# Methylmalonic aciduria type A homolog, mitochondrial (mmaa-1) in Caenorhabditis elegans

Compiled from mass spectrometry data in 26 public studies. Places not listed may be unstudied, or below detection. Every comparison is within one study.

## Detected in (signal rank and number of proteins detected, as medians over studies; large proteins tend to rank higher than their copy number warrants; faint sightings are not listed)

- whole animal — no. 1200 of 4700 (4 studies, 700 to 1700)
- L4 larva — no. 1400 of 6000 (1 study)
- whole worm — no. 770 of 1400 (1 study)
- whole organism — no. 1400 of 4100 (6 studies, 800 to 2200)
- young adult — no. 1800 of 5200 (2 studies, 1100 to 2500)
- whole body — no. 2000 of 5100 (7 studies, 970 to 3100)
- intestine — no. 1400 of 2100 (1 study)
- adult worm — no. 1400 of 2100 (1 study)
- gravid adult — no. 1900 of 3400 (1 study)

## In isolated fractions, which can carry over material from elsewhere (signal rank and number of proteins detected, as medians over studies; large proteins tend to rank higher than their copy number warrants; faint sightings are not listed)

- whole-animal lysate, insoluble fraction — no. 450 of 2700 (1 study)
- whole animal, insoluble fraction — no. 730 of 3900 (1 study)

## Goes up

- daf-2(e1370) vs wild type, both at day 15 of adulthood — whole adult C. elegans worms — quantified only in daf-2 day 15 (n=4)

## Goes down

- adult day 10 vs adult day 1 — single whole adult Caenorhabditis elegans worms — 2.6x (n=10)
- adult day 10 vs adult day 5 — single whole adult Caenorhabditis elegans worms — 1.8x (n=10)
- day 6 vs day 0, wild type — insoluble protein aggregates from Caenorhabditis elegans — 2.1x (n=3)
- added Sip1 vs no added chaperone — soluble fraction of lysate from non-synchronized hsp-17 deletion Caenorhabditis elegans heated at 37 °C — 1.8x (n=4)
- day 15 vs day 1 of adulthood, wild type — whole adult C. elegans worms — quantified only in WT day 1 (n=4)
- Pseudomonas aeruginosa PA14 infection vs E. coli OP50 in wild-type worms — whole adult Caenorhabditis elegans wild-type N2 worms — 6.6x (n=5)
- Pseudomonas aeruginosa PA14 infection vs E. coli OP50 in npr-8 mutant worms — whole adult Caenorhabditis elegans npr-8 mutant worms — quantified only in npr-8 OP50 (n=5)
- 200 µg/mL silica nanoparticles vs water mock control — whole 4-day-old adult Caenorhabditis elegans EG1285 unc-47p::GFP GABAergic reporter worms — 1.7x (n=6)

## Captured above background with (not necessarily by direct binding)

- UNC-45-miniTurbo proximity labelling vs UNC-45-FLAG negative control — streptavidin pull-downs from young adult Caenorhabditis elegans with transgenes expressed in body wall muscle — quantified only in UNC-45 miniTurbo (n=5)

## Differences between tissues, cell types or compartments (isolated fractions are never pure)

- gonad vs intestine, single-worm tissue — Caenorhabditis elegans — quantified only in intestine, 1 worm (n=6)